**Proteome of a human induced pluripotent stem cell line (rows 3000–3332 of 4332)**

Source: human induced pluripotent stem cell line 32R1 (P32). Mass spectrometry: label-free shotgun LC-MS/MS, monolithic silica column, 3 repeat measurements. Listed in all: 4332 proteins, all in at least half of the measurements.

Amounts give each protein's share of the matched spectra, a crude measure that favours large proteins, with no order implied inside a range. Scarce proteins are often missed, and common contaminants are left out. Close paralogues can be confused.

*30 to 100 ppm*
Mth938 domain-containing protein (AAMDC); Protein AAR2 homolog (AAR2); Multidrug resistance-associated protein 1 (ABCC1); sn-1-specific diacylglycerol lipase ABHD11 (ABHD11); Abl interactor 2 (ABI2); 3-ketoacyl-CoA thiolase, peroxisomal (ACAA1); Acyl-CoA dehydrogenase family member 10 (ACAD10); Isobutyryl-CoA dehydrogenase, mitochondrial (ACAD8); Lysosomal acid phosphatase (ACP2); Acyl-CoA synthetase short-chain family member 3, mitochondrial (ACSS3); Actin-related protein 10 (ACTR10); Adhesion G protein-coupled receptor L2 (ADGRL2); ADP-dependent glucokinase (ADPGK); 1-acyl-sn-glycerol-3-phosphate acyltransferase alpha (AGPAT1); AH receptor-interacting protein (AIP); Anaphase-promoting complex subunit 4 (ANAPC4); Rabankyrin-5 (ANKFY1); Serine/threonine-protein phosphatase 6 regulatory ankyrin repeat subunit A (ANKRD28); Methylthioribulose-1-phosphate dehydratase (APIP); Arginine and glutamate-rich protein 1 (ARGLU1); Rho GTPase-activating protein 12 (ARHGAP12); Rho GTPase-activating protein 35 (ARHGAP35).
Rho guanine nucleotide exchange factor 1 (ARHGEF1); Rho guanine nucleotide exchange factor 10 (ARHGEF10); Rho guanine nucleotide exchange factor 40 (ARHGEF40); E3 ubiquitin-protein ligase ARIH1 (ARIH1); ADP-ribosylation factor-like protein 6-interacting protein 1 (ARL6IP1); ADP-ribosylation factor-like protein 6-interacting protein 4 (ARL6IP4); Beta-arrestin-2 (ARRB2); Histone chaperone ASF1B (ASF1B); Atlastin-3 (ATL3); Serine-protein kinase ATM (ATM); Copper transport protein ATOX1 (ATOX1); Sodium/potassium-transporting ATPase subunit alpha-2 (ATP1A2); Calcium-transporting ATPase type 2C member 1 (ATP2C1); ATP synthase F(0) complex subunit k, mitochondrial (ATP5MK); All-trans retinoic acid-induced differentiation factor (ATRAID); Aurora kinase A (AURKA); BAG family molecular chaperone regulator 2 (BAG2); BAG family molecular chaperone regulator 4 (BAG4); Breakpoint cluster region protein (BCR); RecQ-like DNA helicase BLM (BLM); Biogenesis of lysosome-related organelles complex 1 subunit 2 (BLOC1S2); BUD13 homolog (BUD13).
Splicing factor C9orf78 (C9orf78); Carbonic anhydrase 14 (CA14); Catalase (CAT); Coiled-coil and C2 domain-containing protein 1A (CC2D1A); Coiled-coil domain-containing protein 43 (CCDC43); Cyclin-dependent kinase 6 (CDK6); Cyclin-dependent kinase 7 (CDK7); Centromere protein K (CENPK); Ceramide synthase 2 (CERS2); Coiled-coil-helix-coiled-coil-helix domain-containing protein 2 (CHCHD2); Chromodomain-helicase-DNA-binding protein 2 (CHD2); Chromodomain-helicase-DNA-binding protein 8 (CHD8); Calcineurin B homologous protein 1 (CHP1); Chromosome transmission fidelity protein 8 homolog (CHTF8); CDGSH iron-sulfur domain-containing protein 1 (CISD1); Cytoskeleton-associated protein 2 (CKAP2); C-Maf-inducing protein (CMIP); Calponin-1 (CNN1); CCR4-NOT transcription complex subunit 11 (CNOT11); CCR4-NOT transcription complex subunit 2 (CNOT2); Bifunctional coenzyme A synthase (COASY); Conserved oligomeric Golgi complex subunit 6 (COG6).
Conserved oligomeric Golgi complex subunit 7 (COG7); 2-methoxy-6-polyprenyl-1,4-benzoquinol methylase, mitochondrial (COQ5); Serine/threonine-protein phosphatase CPPED1 (CPPED1); Cleavage and polyadenylation specificity factor subunit 4 (CPSF4); Cytokine receptor-like factor 3 (CRLF3); Tyrosine-protein kinase CSK (CSK); Casein kinase I isoform alpha (CSNK1A1); Casein kinase I isoform epsilon (CSNK1E); Cleavage stimulation factor subunit 2 tau variant (CSTF2T); CTD small phosphatase-like protein 2 (CTDSPL2); DDB1- and CUL4-associated factor 1 (DCAF1); ATP-dependent RNA helicase DDX19B (DDX19B); 2,4-dienoyl-CoA reductase [(3E)-enoyl-CoA-producing], mitochondrial (DECR1); Desmin (DES); Dehydrogenase/reductase SDR family member 7 (DHRS7); Pre-mRNA-splicing factor ATP-dependent RNA helicase DHX16 (DHX16); Disks large-associated protein 4 (DLGAP4); Deoxyhypusine hydroxylase (DOHH); Dolichol-phosphate mannosyltransferase subunit 3 (DPM3); Dystonin (DST); Protein ecdysoneless homolog (ECD); Protein ECT2 (ECT2).
Elongation factor 1-alpha 2 (EEF1A2); Probable RNA-binding protein EIF1AD (EIF1AD); Eukaryotic translation initiation factor 4E-binding protein 1 (EIF4EBP1); Very long chain fatty acid elongase 5 (ELOVL5); ER membrane protein complex subunit 4 (EMC4); Transcription and mRNA export factor ENY2 (ENY2); Ergosterol biosynthetic protein 28 homolog (ERG28); Exonuclease 3'-5' domain-containing protein 2 (EXD2); Exocyst complex component 3 (EXOC3); Acyl-CoA (8-3)-desaturase (FADS1); Protein FAM114A2 (FAM114A2); Fibulin-1 (FBLN1); FYVE, RhoGEF and PH domain-containing protein 4 (FGD4); Fibroblast growth factor 2 (FGF2); Four and a half LIM domains protein 3 (FHL3); Formin-like protein 2 (FMNL2); RNA-binding protein FXR2 (FXR2); Frizzled-7 (FZD7); Glutamyl-tRNA(Gln) amidotransferase subunit B, mitochondrial (GATB); GRIP and coiled-coil domain-containing protein 2 (GCC2); GRB10-interacting GYF protein 1 (GIGYF1); DNA replication complex GINS protein PSF2 (GINS2).
Glycerol kinase (GK); Guanine nucleotide-binding protein subunit alpha-11 (GNA11); Guanine nucleotide-binding protein subunit beta-4 (GNB4); Guanine nucleotide-binding protein G(I)/G(S)/G(O) subunit gamma-10 (GNG10); Golgi integral membrane protein 4 (GOLIM4); Vesicle transport protein GOT1B (GOLT1B); GPI-anchor transamidase component GPAA1 (GPAA1); Gephyrin (GPHN); Glutathione S-transferase kappa 1 (GSTK1); General transcription factor IIH subunit 4 (GTF2H4); Glycogenin-1 (GYG1); Histone deacetylase 3 (HDAC3); Probable E3 ubiquitin-protein ligase HERC4 (HERC4); Protein HEXIM1 (HEXIM1); HLA class I histocompatibility antigen, C alpha chain (HLA-C); High mobility group nucleosome-binding domain-containing protein 5 (HMGN5); Heme oxygenase 1 (HMOX1); HCLS1-binding protein 3 (HS1BP3); Protein IMPACT (IMPACT); Inner centromere protein (INCENP); Phosphatidylinositol 3,4,5-trisphosphate 5-phosphatase 2 (INPPL1); Insulin (INS).
Integrator complex subunit 6 (INTS6); Integrator complex subunit 7 (INTS7); Inositol-tetrakisphosphate 1-kinase (ITPK1); Lysine-specific demethylase 2B (KDM2B); 3-ketodihydrosphingosine reductase (KDSR); Dyslexia-associated protein KIAA0319-like protein (KIAA0319L); Kelch-like protein 7 (KLHL7); Laminin subunit beta-2 (LAMB2); Leucine carboxyl methyltransferase 1 (LCMT1); Phospholysine phosphohistidine inorganic pyrophosphate phosphatase (LHPP); LIM domain-containing protein 1 (LIMD1); VIP36-like protein (LMAN2L); Leucine-rich repeat-containing protein 42 (LRRC42); Protein LTV1 homolog (LTV1); ADP-ribose glycohydrolase MACROD1 (MACROD1); Core histone macro-H2A.2 (MACROH2A2); Endoplasmic reticulum mannosyl-oligosaccharide 1,2-alpha-mannosidase (MAN1B1); Microtubule-associated protein 1 light chain 3 beta 2 (MAP1LC3B2); Serine/threonine-protein kinase MARK2 (MARK2); Serine/threonine-protein kinase greatwall (MASTL); Methylcrotonoyl-CoA carboxylase subunit alpha, mitochondrial (MCCC1); Mapk-regulated corepressor-interacting protein 1 (MCRIP1).
Methyl-CpG-binding protein 2 (MECP2); Mediator of RNA polymerase II transcription subunit 17 (MED17); Mediator of RNA polymerase II transcription subunit 30 (MED30); Mediator of RNA polymerase II transcription subunit 4 (MED4); N(6)-adenosine-methyltransferase non-catalytic subunit METTL14 (METTL14); tRNA N(3)-cytidine methyltransferase METTL2B (METTL2B); Microfibrillar-associated protein 1 (MFAP1); Mitofusin-2 (MFN2); Calcium uptake protein 1, mitochondrial (MICU1); Multiple inositol polyphosphate phosphatase 1 (MINPP1); Protein Mis18-alpha (MIS18A); Matrix metalloproteinase-15 (MMP15); CDK-activating kinase assembly factor MAT1 (MNAT1); Motile sperm domain-containing protein 2 (MOSPD2); DNA-3-methyladenine glycosylase (MPG); Mannose-6-phosphate isomerase (MPI); Large ribosomal subunit protein uL11m (MRPL11); Large ribosomal subunit protein uL14m (MRPL14); Large ribosomal subunit protein uL16m (MRPL16); Large ribosomal subunit protein bL21m (MRPL21); Large ribosomal subunit protein uL22m (MRPL22); Large ribosomal subunit protein bL28m (MRPL28).
Large ribosomal subunit protein mL45 (MRPL45); Large ribosomal subunit protein mL46 (MRPL46); Large ribosomal subunit protein mL48 (MRPL48); Large ribosomal subunit protein mL53 (MRPL53); Small ribosomal subunit protein uS7m (MRPS7); N-alpha-acetyltransferase 20 (NAA20); H/ACA ribonucleoprotein complex non-core subunit NAF1 (NAF1); Alpha-N-acetylgalactosaminidase (NAGA); Gamma-soluble NSF attachment protein (NAPG); Cytoplasmic protein NCK2 (NCK2); NCK-interacting protein with SH3 domain (NCKIPSD); NADH dehydrogenase [ubiquinone] 1 alpha subcomplex subunit 13 (NDUFA13); NADH dehydrogenase [ubiquinone] 1 alpha subcomplex subunit 6 (NDUFA6); NADH dehydrogenase [ubiquinone] 1 alpha subcomplex assembly factor 4 (NDUFAF4); NADH dehydrogenase [ubiquinone] 1 beta subcomplex subunit 3 (NDUFB3); NADH dehydrogenase [ubiquinone] 1 subunit C2 (NDUFC2); NADH dehydrogenase [ubiquinone] iron-sulfur protein 6, mitochondrial (NDUFS6); NFU1 iron-sulfur cluster scaffold homolog, mitochondrial (NFU1); NHL repeat-containing protein 2 (NHLRC2); H/ACA ribonucleoprotein complex subunit 2 (NHP2); NF-kappa-B-activating protein (NKAP); Nucleoside diphosphate kinase 3 (NME3).
U3 small nucleolar RNA-associated protein NOL7 (NOL7); Neuroplastin (NPTN); NAD(P)H dehydrogenase [quinone] 1 (NQO1); Ribosome biogenesis protein NSA2 homolog (NSA2); NAD-capped RNA hydrolase NUDT12 (NUDT12); Prolyl 4-hydroxylase subunit alpha-2 (P4HA2); Protein kinase C and casein kinase substrate in neurons protein 3 (PACSIN3); Protein PALS1 (PALS1); Alpha-parvin (PARVA); Pre-B-cell leukemia transcription factor 1 (PBX1); 2',5'-phosphodiesterase 12 (PDE12); Peroxisomal membrane protein PEX14 (PEX14); Peroxisomal targeting signal 1 receptor (PEX5); Phosphorylated adapter RNA export protein (PHAX); GPI-anchor transamidase (PIGK); GPI-anchor transamidase component PIGT (PIGT); GPI-anchor transamidase component PIGU (PIGU); PIH1 domain-containing protein 1 (PIH1D1); Phosphatidylinositol 3-kinase catalytic subunit type 3 (PIK3C3); Phosphoinositide 3-kinase regulatory subunit 4 (PIK3R4); Phosphatidylinositol 5-phosphate 4-kinase type-2 gamma (PIP4K2C); Phosphatidylinositol transfer protein alpha isoform (PITPNA).
Serine/threonine-protein kinase N1 (PKN1); Procollagen-lysine,2-oxoglutarate 5-dioxygenase 2 (PLOD2); Plexin-B2 (PLXNB2); Melanocyte protein PMEL (PMEL); PMS1 protein homolog 1 (PMS1); Patatin-like phospholipase domain-containing protein 6 (PNPLA6); Protein O-glucosyltransferase 1 (POGLUT1); Periplakin (PPL); Protein phosphatase inhibitor 2 family member B (PPP1R2B); Protein arginine N-methyltransferase 3 (PRMT3); Prominin-1 (PROM1); Mitochondrial ribonuclease P catalytic subunit (PRORP); Exopolyphosphatase PRUNE1 (PRUNE1); PSME3-interacting protein (PSME3IP1); Proteasome assembly chaperone 3 (PSMG3); Proteasome assembly chaperone 4 (PSMG4); Tyrosine-protein phosphatase non-receptor type 13 (PTPN13); PWWP domain-containing protein 2A (PWWP2A); Glutamyl-tRNA(Gln) amidotransferase subunit A, mitochondrial (QRSL1); Queuine tRNA-ribosyltransferase catalytic subunit 1 (QTRT1); Rab-like protein 3 (RABL3); Ral GTPase-activating protein subunit beta (RALGAPB).
RNA guanine-N7 methyltransferase activating subunit (RAMAC); Ras GTPase-activating protein 1 (RASA1); Ras GTPase-activating protein 2 (RASA2); E3 ubiquitin-protein ligase RBBP6 (RBBP6); Putative ribosome-binding factor A, mitochondrial (RBFA); RNA binding motif protein, X-linked-like-1 (RBMXL1); Retinol-binding protein 1 (RBP1); Receptor expression-enhancing protein 5 (REEP5); Protein RER1 (RER1); RNA exonuclease 4 (REXO4); Mitochondrial Rho GTPase 1 (RHOT1); RAB7A-interacting MON1-CCZ1 complex subunit 1 (RIMOC1); Ribonuclease H2 subunit A (RNASEH2A); Ribonuclease H2 subunit B (RNASEH2B); Ribonuclease H2 subunit C (RNASEH2C); Ribonuclease T2 (RNASET2); E3 ubiquitin-protein ligase BRE1B (RNF40); mRNA-capping enzyme (RNGTT); Ras-related protein R-Ras (RRAS); Arginine/serine-rich coiled-coil protein 2 (RSRC2); Histone deacetylase complex subunit SAP130 (SAP130); Ribosome maturation protein SBDS (SBDS).
Secretory carrier-associated membrane protein 3 (SCAMP3); N-terminal kinase-like protein (SCYL1); Protein transport protein Sec61 subunit alpha isoform 2 (SEC61A2); Protein sel-1 homolog 1 (SEL1L); Ethanolaminephosphotransferase 1 (SELENOI); Septin-8 (SEPTIN8); Serpin B6 (SERPINB6); Solute carrier family 35 member F2 (SLC35F2); Stromal membrane-associated protein 1 (SMAP1); SWI/SNF complex subunit SMARCC2 (SMARCC2); Structural maintenance of chromosomes protein 6 (SMC6); SNARE-associated protein Snapin (SNAPIN); U4/U6.U5 small nuclear ribonucleoprotein 27 kDa protein (SNRNP27); Sorting nexin-8 (SNX8); Stomatin (STOM); Syntaxin-16 (STX16); SURP and G-patch domain-containing protein 1 (SUGP1); Transcription elongation factor SPT4 (SUPT4H1); Translational activator of cytochrome c oxidase 1 (TACO1); Transcription initiation factor TFIID subunit 9 (TAF9); TBC1 domain family member 5 (TBC1D5); Transducin beta-like protein 2 (TBL2).
TATA box-binding protein-like 1 (TBPL1); Testis development-related protein (TDRP); Tuftelin-interacting protein 11 (TFIP11); Mitochondrial import inner membrane translocase subunit Tim17-B (TIMM17B); TIP41-like protein (TIPRL); Talin-2 (TLN2); Transmembrane emp24 domain-containing protein 1 (TMED1); Transmembrane emp24 domain-containing protein 5 (TMED5); Transmembrane protein 256 (TMEM256); Transmembrane protein 87A (TMEM87A); Protein disulfide-isomerase TMX3 (TMX3); Thioredoxin-related transmembrane protein 4 (TMX4); Mitochondrial import receptor subunit TOM5 homolog (TOMM5); TOX high mobility group box family member 4 (TOX4); Thiopurine S-methyltransferase (TPMT); Trafficking protein particle complex subunit 3 (TRAPPC3); Trafficking protein particle complex subunit 4 (TRAPPC4); E3 ubiquitin-protein ligase TRIM56 (TRIM56); Tripartite motif-containing protein 59 (TRIM59); tRNA (guanine(10)-N(2))-methyltransferase TRMT11 (TRMT11); Tuberin (TSC2); Thioredoxin, mitochondrial (TXN2).
Thymidylate synthase (TYMS); Ubiquitin-conjugating enzyme E2 A (UBE2A); Ubiquitin-like protein 5 (UBL5); Uracil-DNA glycosylase (UNG); Regulator of nonsense transcripts 2 (UPF2); U3 small nucleolar RNA-associated protein 25 homolog (UTP25); Vesicle-associated membrane protein 8 (VAMP8); Very low-density lipoprotein receptor (VLDLR); Vacuolar protein sorting-associated protein 18 homolog (VPS18); Vacuolar protein-sorting-associated protein 25 (VPS25); Vacuolar protein sorting-associated protein 33B (VPS33B); Vacuolar protein-sorting-associated protein 36 (VPS36); von Willebrand factor A domain-containing protein 5A (VWA5A); WD repeat-containing protein 11 (WDR11); tRNA (guanine-N(7)-)-methyltransferase non-catalytic subunit WDR4 (WDR4); WD repeat-containing protein 70 (WDR70); WD repeat-containing protein 74 (WDR74); Protein Wiz (WIZ); E3 ubiquitin-protein ligase XIAP (XIAP); Exportin-6 (XPO6); YEATS domain-containing protein 4 (YEATS4); 3'-5' RNA helicase YTHDC2 (YTHDC2).
Palmitoyltransferase ZDHHC13 (ZDHHC13); Zinc finger C3H1 domain-containing protein (ZFC3H1); Cytoplasmic 60S subunit biogenesis factor ZNF622 (ZNF622).